**Liver proteome of beef cattle [1-360 of 721]**

Liver samples were taken from beef cattle of two breeds in a study that mainly characterized the rumen microbial community. Tissue was chopped, lysed by bead beating, and profiled by label-free mass spectrometry against cattle protein sequences, giving a host-side reference alongside the rumen data.

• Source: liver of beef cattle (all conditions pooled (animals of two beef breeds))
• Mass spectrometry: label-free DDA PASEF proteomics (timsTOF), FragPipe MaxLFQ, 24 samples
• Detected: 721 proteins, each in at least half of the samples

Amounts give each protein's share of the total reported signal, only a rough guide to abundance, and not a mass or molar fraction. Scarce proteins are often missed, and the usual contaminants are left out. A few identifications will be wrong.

CAT (Catalase): 4%; ALDH1A1 (Aldehyde dehydrogenase 1A1): 2.6%; GAPDH (Glyceraldehyde-3-phosphate dehydrogenase): 2.3%; RGN (Regucalcin): 2.1%; HSD17B10 (3-hydroxyacyl-CoA dehydrogenase type-2): 1.9%; ALB (Albumin): 1.9%; ACTB (Actin, cytoplasmic 1): 1.7%; FABP1 (Fatty acid-binding protein, liver): 1.6%.
HBA (Hemoglobin subunit alpha): 1.5%; ACAT1 (Acetyl-CoA acetyltransferase, mitochondrial): 1.5%; CA3 (Carbonic anhydrase 3): 1.5%; AHCY (Adenosylhomocysteinase): 1.4%; HBB (Hemoglobin subunit beta): 1.3%; ACAA2 (3-ketoacyl-CoA thiolase, mitochondrial): 1.3%; GOT2 (Aspartate aminotransferase, mitochondrial): 1.2%; ALDOB (Fructose-bisphosphate aldolase B): 1.2%.
ALDH2 (Aldehyde dehydrogenase, mitochondrial): 1.1%; OTC (Ornithine transcarbamylase, mitochondrial): 1.1%; ECHS1 (Enoyl-CoA hydratase, mitochondrial): 1.1%; ACSM1 (Acyl-coenzyme A synthetase ACSM1, mitochondrial): 1.1%; TST (Thiosulfate sulfurtransferase): 1.1%; HMGCS2 (Hydroxymethylglutaryl-CoA synthase, mitochondrial): 1.1%; P52898 (Dihydrodiol dehydrogenase 3): 0.96%; SELENBP1 (Methanethiol oxidase): 0.96%.
TPI1 (Triosephosphate isomerase): 0.95%; ALDH9A1 (4-trimethylaminobutyraldehyde dehydrogenase): 0.95%; MDH2 (Malate dehydrogenase, mitochondrial): 0.91%; SOD1 (Superoxide dismutase [Cu-Zn]): 0.88%; PEBP1 (Phosphatidylethanolamine-binding protein 1): 0.86%; GLUD1 (Glutamate dehydrogenase 1, mitochondrial): 0.85%; AOX1 (Aldehyde oxidase 1): 0.83%; FAH (Fumarylacetoacetase): 0.82%.
UGDH (UDP-glucose 6-dehydrogenase): 0.81%; RIDA (2-iminobutanoate/2-iminopropanoate deaminase): 0.79%; FBP1 (Fructose-1,6-bisphosphatase 1): 0.77%; GCAT (2-amino-3-ketobutyrate coenzyme A ligase, mitochondrial): 0.76%; CALR (Calreticulin): 0.76%; HPD (4-hydroxyphenylpyruvate dioxygenase): 0.68%; ACADM (Medium-chain specific acyl-CoA dehydrogenase, mitochondrial): 0.67%; RPS27A (Ubiquitin-ribosomal protein eS31 fusion protein): 0.64%.
PCBD1 (Pterin-4-alpha-carbinolamine dehydratase): 0.64%; GOT1 (Aspartate aminotransferase, cytoplasmic): 0.63%; PTGR1 (Prostaglandin reductase 1): 0.62%; DBI (Acyl-CoA-binding protein): 0.61%; GATM (Glycine amidinotransferase, mitochondrial): 0.58%; HSPA5 (Endoplasmic reticulum chaperone BiP): 0.58%; ALDH6A1 (Methylmalonate-semialdehyde/malonate-semialdehyde dehydrogenase [acylating], mitochondrial): 0.57%; BHMT (Betaine--homocysteine S-methyltransferase 1): 0.54%.
APOA1 (Apolipoprotein A-I): 0.54%; ACTG1 (Actin, cytoplasmic 2): 0.53%; TKT (Transketolase): 0.49%; PRDX6 (Peroxiredoxin-6): 0.48%; GPI (Glucose-6-phosphate isomerase): 0.48%; IDH1 (Isocitrate dehydrogenase [NADP] cytoplasmic): 0.47%; CYB5R3 (NADH-cytochrome b5 reductase 3): 0.45%; ARG1 (Arginase-1): 0.45%.
AKR1A1 (Aldo-keto reductase family 1 member A1): 0.44%; ESD (S-formylglutathione hydrolase): 0.43%; TF (Serotransferrin): 0.43%; CRYZ (Zeta-crystallin): 0.42%; PGAM1 (Phosphoglycerate mutase 1): 0.41%; HSPE1 (10 kDa heat shock protein, mitochondrial): 0.41%; MSRA (Mitochondrial peptide methionine sulfoxide reductase): 0.4%; DDT (D-dopachrome decarboxylase): 0.4%.
ACO1 (Cytoplasmic aconitate hydratase): 0.4%; ASL (Argininosuccinate lyase): 0.39%; MDH1 (Malate dehydrogenase, cytoplasmic): 0.39%; CYB5A (Cytochrome b5): 0.39%; HIBADH (3-hydroxyisobutyrate dehydrogenase, mitochondrial): 0.39%; TXN (Thioredoxin): 0.38%; PYGL (Glycogen phosphorylase, liver form): 0.37%; GLYAT (Glycine N-acyltransferase): 0.35%.
ALDH7A1 (Alpha-aminoadipic semialdehyde dehydrogenase): 0.35%; PDIA4 (Protein disulfide-isomerase A4): 0.35%; GSTA1 (Glutathione S-transferase A1): 0.34%; HSPA8 (Heat shock cognate 71 kDa protein): 0.33%; SORD (Sorbitol dehydrogenase): 0.32%; ALDH8A1 (2-aminomuconic semialdehyde dehydrogenase): 0.32%; GALM (Galactose mutarotase): 0.32%; PARK7 (Parkinson disease protein 7 homolog): 0.32%.
ALAD (Delta-aminolevulinic acid dehydratase): 0.31%; LDHB (L-lactate dehydrogenase B chain): 0.31%; LDHA (L-lactate dehydrogenase A chain): 0.3%; ALDH4A1 (Delta-1-pyrroline-5-carboxylate dehydrogenase, mitochondrial): 0.3%; ABHD14B (Putative protein-lysine deacylase ABHD14B): 0.3%; ENO1 (Alpha-enolase): 0.3%; SDHA (Succinate dehydrogenase [ubiquinone] flavoprotein subunit, mitochondrial): 0.28%; MAOB (Amine oxidase [flavin-containing] B): 0.28%.
ASS1 (Argininosuccinate synthase): 0.28%; PGK1 (Phosphoglycerate kinase 1): 0.25%; DDAH1 (N(G),N(G)-dimethylarginine dimethylaminohydrolase 1): 0.25%; PGM1 (Phosphoglucomutase-1): 0.25%; QPRT (Nicotinate-nucleotide pyrophosphorylase [carboxylating]): 0.24%; ACADS (Short-chain specific acyl-CoA dehydrogenase, mitochondrial): 0.24%; AGXT2 (Alanine--glyoxylate aminotransferase 2, mitochondrial): 0.24%; Q2HJH3 (Ester hydrolase C11orf54 homolog): 0.24%.
ADH5 (Alcohol dehydrogenase class-3): 0.23%; IVD (Isovaleryl-CoA dehydrogenase, mitochondrial): 0.23%; TGFBI (Transforming growth factor-beta-induced protein ig-h3): 0.23%; HEBP1 (Heme-binding protein 1): 0.23%; GSTM1 (Glutathione S-transferase Mu 1): 0.23%; CTSB (Cathepsin B): 0.23%; P4HB (Protein disulfide-isomerase): 0.22%; DHRS4 (Dehydrogenase/reductase SDR family member 4): 0.22%.
NAXE (NAD(P)H-hydrate epimerase): 0.2%; HAGH (Hydroxyacylglutathione hydrolase, mitochondrial): 0.2%; HINT1 (Adenosine 5'-monophosphoramidase HINT1): 0.2%; TTR (Transthyretin): 0.2%; MAT1A (S-adenosylmethionine synthase isoform type-1): 0.2%; CROT (Peroxisomal carnitine O-octanoyltransferase): 0.2%; TPM2 (Tropomyosin beta chain): 0.2%; MTARC2 (Mitochondrial amidoxime reducing component 2): 0.19%.
SOD2 (Superoxide dismutase [Mn], mitochondrial): 0.19%; RPL5 (Large ribosomal subunit protein uL18): 0.19%; PPIB (Peptidyl-prolyl cis-trans isomerase B): 0.19%; PPIA (Peptidyl-prolyl cis-trans isomerase A): 0.18%; PCCB (Propionyl-CoA carboxylase beta chain, mitochondrial): 0.18%; ETHE1 (Persulfide dioxygenase ETHE1, mitochondrial): 0.18%; GSTP1 (Glutathione S-transferase P): 0.18%; PSMB3 (Proteasome subunit beta type-3): 0.18%.
VCP (Transitional endoplasmic reticulum ATPase): 0.18%; QDPR (Dihydropteridine reductase): 0.18%; LAP3 (Cytosol aminopeptidase): 0.17%; HSPA2 (Heat shock-related 70 kDa protein 2): 0.17%; FAHD2B (Oxaloacetate tautomerase FAHD2B, mitochondrial): 0.17%; LGMN (Legumain): 0.17%; FTL (Ferritin light chain): 0.16%; Q29437 (Primary amine oxidase, liver isozyme): 0.16%.
ADHFE1 (Hydroxyacid-oxoacid transhydrogenase, mitochondrial): 0.16%; TPP1 (Tripeptidyl-peptidase 1): 0.16%; DLD (Dihydrolipoyl dehydrogenase, mitochondrial): 0.15%; ETFA (Electron transfer flavoprotein subunit alpha, mitochondrial): 0.15%; PSMA5 (Proteasome subunit alpha type-5): 0.15%; ACADVL (Very long-chain specific acyl-CoA dehydrogenase, mitochondrial): 0.15%; PSMA2 (Proteasome subunit alpha type-2): 0.15%; MIF (Macrophage migration inhibitory factor): 0.15%.
ANXA6 (Annexin A6): 0.14%; ORM1 (Alpha-1-acid glycoprotein): 0.14%; ACSS3 (Acyl-CoA synthetase short-chain family member 3, mitochondrial): 0.14%; SERPINB1 (Leukocyte elastase inhibitor): 0.14%; DCXR (L-xylulose reductase): 0.14%; HOGA1 (4-hydroxy-2-oxoglutarate aldolase, mitochondrial): 0.14%; GCSH (Glycine cleavage system H protein, mitochondrial): 0.14%; CAPZA1 (F-actin-capping protein subunit alpha-1): 0.14%.
ADA (Adenosine deaminase): 0.13%; dbB2 (NP_001179691.2 myosin-9): 0.13%; HSD17B6 (17-beta-hydroxysteroid dehydrogenase type 6): 0.13%; A1BG (Alpha-1B-glycoprotein): 0.13%; PCYOX1 (Prenylcysteine oxidase 1): 0.13%; TALDO1 (Transaldolase): 0.12%; A2M (Alpha-2-macroglobulin): 0.12%; PFN1 (Profilin-1): 0.12%.
DPYD (Dihydropyrimidine dehydrogenase [NADP(+)]): 0.12%; MTAP (S-methyl-5'-thioadenosine phosphorylase): 0.12%; PRDX2 (Peroxiredoxin-2): 0.12%; PRDX4 (Peroxiredoxin-4): 0.12%; PSMA1 (Proteasome subunit alpha type-1): 0.12%; ETFB (Electron transfer flavoprotein subunit beta): 0.12%; ISOC2 (Isochorismatase domain-containing protein 2): 0.11%; PSMA7 (Proteasome subunit alpha type-7): 0.11%.
PSMA3 (Proteasome subunit alpha type-3): 0.11%; XDH (Xanthine dehydrogenase/oxidase): 0.11%; ACTR3 (Actin-related protein 3): 0.11%; ETFDH (Electron transfer flavoprotein-ubiquinone oxidoreductase, mitochondrial): 0.11%; YWHAE (14-3-3 protein epsilon): 0.11%; VDAC1 (Non-selective voltage-gated ion channel VDAC1): 0.11%; GPX1 (Glutathione peroxidase 1): 0.1%; C3 (Complement C3): 0.1%.
ATP5F1B (ATP synthase F(1) complex catalytic subunit beta, mitochondrial): 0.1%; APRT (Adenine phosphoribosyltransferase): 0.099%; SERPINC1 (Antithrombin-III): 0.096%; CTSZ (Cathepsin Z): 0.095%; PSME2 (Proteasome activator complex subunit 2): 0.094%; CTSC (Dipeptidyl peptidase 1): 0.093%; FDPS (Farnesyl pyrophosphate synthase): 0.093%; PRDX3 (Thioredoxin-dependent peroxide reductase, mitochondrial): 0.092%.
CYC1 (Cytochrome c1, heme protein, mitochondrial): 0.09%; H1-2 (Histone H1.2): 0.09%; SERPINA1 (Alpha-1-antiproteinase): 0.089%; PSMB6 (Proteasome subunit beta type-6): 0.088%; PSMA6 (Proteasome subunit alpha type-6): 0.088%; PRDX5 (Peroxiredoxin-5, mitochondrial): 0.087%; C1QBP (Complement component 1 Q subcomponent-binding protein, mitochondrial): 0.087%; CBR1 (Carbonyl reductase [NADPH] 1): 0.087%.
RPS5 (Small ribosomal subunit protein uS7): 0.087%; Q2KIT0 (Protein HP-20 homolog): 0.086%; ARHGDIA (Rho GDP-dissociation inhibitor 1): 0.086%; HADHB (Trifunctional enzyme subunit beta, mitochondrial): 0.085%; AADAC (Arylacetamide deacetylase): 0.084%; GCHFR (GTP cyclohydrolase 1 feedback regulatory protein): 0.084%; HSPB1 (Heat shock protein beta-1): 0.083%; PPA1 (Inorganic pyrophosphatase): 0.083%.
P62808 (Histone H2B type 1): 0.082%; AOC3 (Amine oxidase [copper-containing] 3): 0.082%; PIPOX (Peroxisomal sarcosine oxidase): 0.082%; NME2 (Nucleoside diphosphate kinase B): 0.081%; NHERF1 (Na(+)/H(+) exchange regulatory cofactor NHE-RF1): 0.08%; PSMB4 (Proteasome subunit beta type-4): 0.079%; PGRMC1 (Membrane-associated progesterone receptor component 1): 0.079%; PBLD (Phenazine biosynthesis-like domain-containing protein): 0.078%.
MTCH2 (Mitochondrial carrier homolog 2): 0.077%; THOP1 (Thimet oligopeptidase): 0.077%; PREP (Prolyl endopeptidase): 0.077%; PNPO (Pyridoxine-5'-phosphate oxidase): 0.076%; HPRT1 (Hypoxanthine-guanine phosphoribosyltransferase): 0.076%; LHPP (Phospholysine phosphohistidine inorganic pyrophosphate phosphatase): 0.075%; MAN2B1 (Lysosomal alpha-mannosidase): 0.075%; TARS1 (Threonine--tRNA ligase 1, cytoplasmic): 0.075%.
SERPINA3-1 (Serpin A3-1): 0.075%; VDAC2 (Non-selective voltage-gated ion channel VDAC2): 0.074%; S100A12 (Protein S100-A12): 0.073%; NIT2 (Omega-amidase NIT2): 0.072%; P05980 (Prostaglandin F synthase 1): 0.072%; IDI1 (Isopentenyl-diphosphate Delta-isomerase 1): 0.072%; DLST (Dihydrolipoyllysine-residue succinyltransferase component of 2-oxoglutarate dehydrogenase complex, mitochondrial): 0.071%; RPSA (Small ribosomal subunit protein uS2): 0.071%.
ATIC (Bifunctional purine biosynthesis protein ATIC): 0.071%; PHPT1 (14 kDa phosphohistidine phosphatase): 0.071%; Q2KIU3 (Protein HP-25 homolog 2): 0.07%; Q6B411 (Lysozyme C, milk isozyme): 0.069%; BCKDHB (2-oxoisovalerate dehydrogenase subunit beta, mitochondrial): 0.067%; DPP4 (Dipeptidyl peptidase 4): 0.067%; DPYSL2 (Dihydropyrimidinase-related protein 2): 0.067%; MGST3 (Glutathione S-transferase 3, mitochondrial): 0.067%.
RPS10 (Small ribosomal subunit protein eS10): 0.066%, detected in 22 of 24; DHRS11 (Dehydrogenase/reductase SDR family member 11): 0.066%; PMPCA (Mitochondrial-processing peptidase subunit alpha): 0.066%; CA2 (Carbonic anhydrase 2): 0.064%; RPS19 (Small ribosomal subunit protein eS19): 0.063%; RPS18 (Small ribosomal subunit protein uS13): 0.063%; GSS (Glutathione synthetase): 0.062%; CAPZB (F-actin-capping protein subunit beta): 0.062%.
PSMB2 (Proteasome subunit beta type-2): 0.062%; GMPR2 (GMP reductase 2): 0.061%; ASAH1 (Acid ceramidase): 0.061%; AK2 (Adenylate kinase 2, mitochondrial): 0.061%; SNRPD1 (Small nuclear ribonucleoprotein Sm D1): 0.061%, detected in 22 of 24; POR (NADPH--cytochrome P450 reductase): 0.061%; ERP29 (Endoplasmic reticulum resident protein 29): 0.06%; ACO2 (Aconitate hydratase, mitochondrial): 0.06%.
ENOSF1 (Mitochondrial enolase superfamily member 1): 0.06%; HPX (Hemopexin): 0.059%; PSMB5 (Proteasome subunit beta type-5): 0.058%; PSMB1 (Proteasome subunit beta type-1): 0.058%; VDAC3 (Non-selective voltage-gated ion channel VDAC3): 0.057%; ECHDC2 (Enoyl-CoA hydratase domain-containing protein 2, mitochondrial): 0.057%; GSTA2 (Glutathione S-transferase A2): 0.057%; AMDHD1 (Probable imidazolonepropionase): 0.056%.
CYCS (Cytochrome c): 0.056%; NT5E (5'-nucleotidase): 0.055%; PSMA4 (Proteasome subunit alpha type-4): 0.055%; SDHB (Succinate dehydrogenase [ubiquinone] iron-sulfur subunit, mitochondrial): 0.055%; TXNRD2 (Thioredoxin reductase 2, mitochondrial): 0.053%; ASRGL1 (Isoaspartyl peptidase/L-asparaginase): 0.053%; SCP2 (Sterol carrier protein 2): 0.052%; PPIF (Peptidyl-prolyl cis-trans isomerase F, mitochondrial): 0.051%.
GAMT (Guanidinoacetate N-methyltransferase): 0.05%; MRI1 (Methylthioribose-1-phosphate isomerase): 0.05%; APEH (Acylamino-acid-releasing enzyme): 0.05%; VAPA (Vesicle-associated membrane protein-associated protein A): 0.049%; APOE (Apolipoprotein E): 0.049%; HSP90B1 (Endoplasmin): 0.049%; HNRNPK (Heterogeneous nuclear ribonucleoprotein K): 0.049%, detected in 23 of 24; DDAH2 (Putative hydrolase DDAH2): 0.048%.
RPS16 (Small ribosomal subunit protein uS9): 0.048%; PGP (Glycerol-3-phosphate phosphatase): 0.048%, detected in 12 of 24; HSD17B14 (L-fucose dehydrogenase): 0.047%; FTH1 (Ferritin heavy chain): 0.047%; RBP5 (Retinol-binding protein 5): 0.047%; CTSS (Cathepsin S): 0.046%; GAPDHS (Glyceraldehyde-3-phosphate dehydrogenase, testis-specific): 0.046%; NUDT14 (Uridine diphosphate glucose pyrophosphatase NUDT14): 0.046%.
RPS3 (Small ribosomal subunit protein uS3): 0.046%; CNDP2 (Cytosolic non-specific dipeptidase): 0.045%; SCCPDH (Saccharopine dehydrogenase-like oxidoreductase): 0.045%; SCO1 (Protein SCO1 homolog, mitochondrial): 0.045%, detected in 19 of 24; RHOA (Transforming protein RhoA): 0.045%; SH3BGRL3 (SH3 domain-binding glutamic acid-rich-like protein 3): 0.044%; FAHD1 (Oxaloacetate tautomerase FAHD1, mitochondrial): 0.044%; GPD1 (Glycerol-3-phosphate dehydrogenase [NAD(+)], cytoplasmic): 0.044%.
LRRC59 (Leucine-rich repeat-containing protein 59): 0.043%; ANXA4 (Annexin A4): 0.043%; BCKDHA (2-oxoisovalerate dehydrogenase subunit alpha, mitochondrial): 0.043%; ENTPD8 (Ectonucleoside triphosphate diphosphohydrolase 8): 0.043%; SARS1 (Serine--tRNA ligase, cytoplasmic): 0.042%; AMBP (Protein AMBP): 0.042%; IDH2 (Isocitrate dehydrogenase [NADP], mitochondrial): 0.042%, detected in 23 of 24; COX5B (Cytochrome c oxidase subunit 5B, mitochondrial): 0.042%.
HMGB1 (High mobility group protein B1): 0.042%; CGN1 (Conglutinin): 0.042%; PTGR3 (Prostaglandin reductase-3): 0.042%; MANF (Mesencephalic astrocyte-derived neurotrophic factor): 0.042%; CRYM (Ketimine reductase mu-crystallin): 0.041%; GCDH (Glutaryl-CoA dehydrogenase, mitochondrial): 0.041%; SDHC (Succinate dehydrogenase cytochrome b560 subunit, mitochondrial): 0.041%; CATHL1 (Cathelicidin-1): 0.041%.
ATP5PD (ATP synthase peripheral stalk subunit d, mitochondrial): 0.04%, detected in 23 of 24; PCTP (Phosphatidylcholine transfer protein): 0.04%; CAPZA2 (F-actin-capping protein subunit alpha-2): 0.04%; HSPA9 (Stress-70 protein, mitochondrial): 0.04%; NMRAL1 (NmrA-like family domain-containing protein 1): 0.04%; BLVRB (Flavin reductase (NADPH)): 0.04%; UQCRC2 (Cytochrome b-c1 complex subunit 2, mitochondrial): 0.04%, detected in 23 of 24; VKORC1 (Vitamin K epoxide reductase complex subunit 1): 0.039%, detected in 21 of 24.
AMT (Aminomethyltransferase, mitochondrial): 0.039%; ACTA2 (Actin, aortic smooth muscle): 0.039%, detected in 23 of 24; GET3 (ATPase GET3): 0.039%; RPS15 (Small ribosomal subunit protein uS19): 0.039%, detected in 23 of 24; DDB1 (DNA damage-binding protein 1): 0.039%; ADI1 (Acireductone dioxygenase): 0.038%; HINT2 (Adenosine 5'-monophosphoramidase HINT2): 0.038%, detected in 22 of 24; CKB (Creatine kinase B-type): 0.038%, detected in 22 of 24.
PSMB7 (Proteasome subunit beta type-7): 0.037%; MT-CO2 (Cytochrome c oxidase subunit 2): 0.037%, detected in 22 of 24; WDR1 (WD repeat-containing protein 1): 0.037%; HP (Haptoglobin): 0.037%; PDZK1 (Na(+)/H(+) exchange regulatory cofactor NHE-RF3): 0.037%; GNB1 (Guanine nucleotide-binding protein G(I)/G(S)/G(T) subunit beta-1): 0.037%, detected in 22 of 24; RBP1 (Retinol-binding protein 1): 0.036%; B2M (Beta-2-microglobulin): 0.036%, detected in 22 of 24.
GK (Glycerol kinase): 0.036%; VAPB (Vesicle-associated membrane protein-associated protein B): 0.036%; ARPC1A (Actin-related protein 2/3 complex subunit 1A): 0.035%, detected in 21 of 24; RACK1 (Small ribosomal subunit protein RACK1): 0.035%; LACTB2 (Endoribonuclease LACTB2): 0.035%; RAD23B (UV excision repair protein RAD23 homolog B): 0.035%; FUOM (Fucose mutarotase): 0.035%, detected in 22 of 24; HEXA (Beta-hexosaminidase subunit alpha): 0.035%.
NPM1 (Nucleophosmin): 0.035%; SURF4 (Surfeit locus protein 4): 0.035%, detected in 23 of 24; ARPC4 (Actin-related protein 2/3 complex subunit 4): 0.035%, detected in 23 of 24; SRSF1 (Serine/arginine-rich splicing factor 1): 0.034%; BDH2 (Dehydrogenase/reductase SDR family member 6): 0.034%, detected in 23 of 24; CTSL (Procathepsin L): 0.034%, detected in 22 of 24; CTSH (Pro-cathepsin H): 0.034%; PMPCB (Mitochondrial-processing peptidase subunit beta): 0.033%.
RPS17 (Small ribosomal subunit protein eS17): 0.033%, detected in 23 of 24; ANP32A (Acidic leucine-rich nuclear phosphoprotein 32 family member A): 0.033%; NAXD (ATP-dependent (S)-NAD(P)H-hydrate dehydratase): 0.032%; CISD2 (CDGSH iron-sulfur domain-containing protein 2): 0.032%, detected in 22 of 24; CZIB (CXXC motif containing zinc binding protein): 0.032%; GBA1 (Lysosomal acid glucosylceramidase): 0.032%; HMGCL (Hydroxymethylglutaryl-CoA lyase, mitochondrial): 0.032%; EEF1A1 (Elongation factor 1-alpha 1): 0.031%.
NIF3L1 (NIF3-like protein 1): 0.031%; MYL6 (Myosin light polypeptide 6): 0.031%; ETNPPL (Ethanolamine-phosphate phospho-lyase): 0.031%; PTGR2 (Prostaglandin reductase 2): 0.03%; YWHAZ (14-3-3 protein zeta/delta): 0.03%; HSDL2 (Hydroxysteroid dehydrogenase-like protein 2): 0.03%; EEF1B (Elongation factor 1-beta): 0.03%, detected in 22 of 24; RPS20 (Small ribosomal subunit protein uS10): 0.03%, detected in 21 of 24.
MTPN (Myotrophin): 0.03%, detected in 20 of 24; DYNLL2 (Dynein light chain 2, cytoplasmic): 0.03%; ACAD8 (Isobutyryl-CoA dehydrogenase, mitochondrial): 0.029%; PRPS1 (Ribose-phosphate pyrophosphokinase 1): 0.029%; CISD1 (CDGSH iron-sulfur domain-containing protein 1): 0.029%; ARHGDIB (Rho GDP-dissociation inhibitor 2): 0.029%; FDX1 (Adrenodoxin, mitochondrial): 0.029%, detected in 17 of 24; GAA (Lysosomal alpha-glucosidase): 0.028%.

Hepatic metabolism dominates: catalase, aldehyde dehydrogenases, fructose-bisphosphate aldolase B, liver fatty acid-binding protein, the urea-cycle enzyme ornithine transcarbamylase and the ketogenic enzyme HMG-CoA synthase 2 rank high, along with several enzymes of mitochondrial fatty acid oxidation. Albumin, which hepatocytes synthesize, is also abundant, and hemoglobin chains reflect blood retained in the tissue.